# Homo sapiens SLC35A5 UDP-sugar transporter protein SLC35A5

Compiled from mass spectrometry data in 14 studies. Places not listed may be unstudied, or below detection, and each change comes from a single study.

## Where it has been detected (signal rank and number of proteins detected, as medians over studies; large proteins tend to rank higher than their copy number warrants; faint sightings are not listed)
  1321N1 cells | no. 6500 of 11000 (1 study)
  IMR-90 cells | no. 6100 of 8800 (1 study)

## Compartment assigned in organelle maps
  Golgi apparatus, including endosome and lysosome | HCC827 cells, MCF7 cells, NCI-H322 cells, U251 cells
  golgi apparatus | SGBS adipocytes

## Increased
  Torin plus ATR inhibitor vs Torin alone — cultured human cells (FamC set) — 1.8-fold (n=4)
  vaccinia virus infection (18 h) vs mock — human HFFF-TERT fibroblasts, cell-surface glycoprotein enrichment — 6.8-fold (n=2)
  day 1 vs day 0 of neuronal differentiation — H9 human embryonic stem cells differentiating into induced neurons by NGN2 induction — 1.6-fold (n=2)
  day 2 vs day 0 of neuronal differentiation — H9 human embryonic stem cells differentiating into induced neurons by NGN2 induction — 2-fold (n=2)
  day 4 vs day 0 of neuronal differentiation — H9 human embryonic stem cells differentiating into induced neurons by NGN2 induction — 1.8-fold (n=2)
  day 6 vs day 0 of neuronal differentiation — H9 human embryonic stem cells differentiating into induced neurons by NGN2 induction — 1.9-fold (n=2); this study has 3 more such comparisons
  pitavastatin (24 h) vs DMSO, in BRAF-inhibitor resistant cells — human K029A melanoma cells — 1.3-fold (n=3)
  2 days after wounding vs 1 day after wounding — full-thickness skin biopsies from leg wounds of healthy older adults — 5.8-fold (n=14)
  7 days after wounding vs 1 day after wounding — full-thickness skin biopsies from leg wounds of healthy older adults — 1.8-fold (n=14)

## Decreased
  chronic BRAF-inhibitor resistant vs parental, both DMSO-treated — human K029A melanoma cells — 1.6-fold (n=3)
  pitavastatin plus GGPP vs pitavastatin alone, in BRAF-inhibitor resistant cells — human K029A melanoma cells — 1.3-fold (n=3)
  12 h after enzymatic dissociation vs undissociated monolayer — human induced pluripotent stem cell-derived retinal pigment epithelium monolayers — 1.6-fold (n=3)

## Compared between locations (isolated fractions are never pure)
  late vs early endosomes, infected without amphotericin B — Homo sapiens A549 cells — 2-fold higher (n=3)

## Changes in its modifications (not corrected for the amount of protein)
  S416 phosphorylation (Q9BS91): cisplatin for 24 h vs untreated, V5 control cells — human OVCAR5 ovarian cancer cells — 3.3-fold higher (n=4)
  S419 phosphorylation (Q9BS91): rapamycin vs DMSO, both with anti-IgM — human BL-2 Burkitt lymphoma cells — 1.7-fold higher (n=2)
  S419 phosphorylation (Q9BS91): cisplatin for 24 h vs untreated, V5 control cells — human OVCAR5 ovarian cancer cells — 2.3-fold higher (n=4)
  S419 phosphorylation (Q9BS91): cisplatin for 24 h vs untreated, V5-CT45 cells — human OVCAR5 ovarian cancer cells — 2.1-fold higher (n=4)
  S419 phosphorylation (Q9BS91): DYRK1A(WT)-SFB overexpression vs parental — human RPE-1 retinal pigment epithelial cells — 1.4-fold higher (n=4)
  S419 phosphorylation (Q9BS91): kinase-dead DYRK1A(K188R)-SFB vs wild-type DYRK1A-SFB overexpression — human RPE-1 retinal pigment epithelial cells — 1.5-fold lower (n=4)